**Dihydrolipoamide acetyltransferase component of pyruvate dehydrogenase complex (DBT) in Felis catus [A0ABI7YYP4]**

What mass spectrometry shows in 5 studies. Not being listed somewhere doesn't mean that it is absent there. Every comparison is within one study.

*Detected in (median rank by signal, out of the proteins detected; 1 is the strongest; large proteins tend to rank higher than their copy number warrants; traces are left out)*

renal medulla [no. 240 of 2400 (1 study)]
renal cortex [no. 340 of 2600 (1 study)]
skeletal muscle [no. 460 of 2100 (1 study)]
connective tissue [no. 460 of 1800 (1 study)]
heart [no. 350 of 530 (1 study)]
brain [no. 590 of 1300 (1 study)]

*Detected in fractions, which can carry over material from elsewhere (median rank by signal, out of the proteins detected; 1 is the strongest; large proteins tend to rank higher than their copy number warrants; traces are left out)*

kidney, amyloid fibril extract [no. 83 of 390 (1 study)]